Title: CAR 16:4

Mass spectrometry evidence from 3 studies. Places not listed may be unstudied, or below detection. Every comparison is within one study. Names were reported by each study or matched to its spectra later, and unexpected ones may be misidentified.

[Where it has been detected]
jejunum lumen (Homo sapiens) — 1 study
lung (Mus musculus) — 1 study
blood plasma (Rattus norvegicus) — 1 study